== Bacteroides thetaiotaomicron BT_3193 (Putative coenzyme A transferase) ==

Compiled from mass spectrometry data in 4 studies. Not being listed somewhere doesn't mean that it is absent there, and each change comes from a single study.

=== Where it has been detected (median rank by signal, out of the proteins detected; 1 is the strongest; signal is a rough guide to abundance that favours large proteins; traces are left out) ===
cultured cells — rank 260 of 1900 (4 studies, 110 to 360)
cultured cells (Bacteroides thetaiotaomicron with Agathobacter rectalis) — rank 350 of 2000 (1 study)

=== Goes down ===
egg-white protein vs glucose as sole carbon source [Bacteroides thetaiotaomicron VPI-5482 cultures in minimal medium]: 2.1x (n=3)
mucin vs glucose as sole carbon source [Bacteroides thetaiotaomicron VPI-5482 cultures in minimal medium]: 1.8x (n=3)
soy protein vs glucose as sole carbon source [Bacteroides thetaiotaomicron VPI-5482 cultures in minimal medium]: 1.9x (n=3)
BT1221 (G6PDH) deletion vs wild type [whole cells of Bacteroides thetaiotaomicron VPI-5482]: 1.7x (n=6)
rokA (glucokinase) deletion vs wild type [whole cells of Bacteroides thetaiotaomicron VPI-5482]: 1.7x (n=5)
rokA deletion in ppGpp0 background vs ppGpp0 alone [whole cells of Bacteroides thetaiotaomicron VPI-5482]: 1.7x (n=6)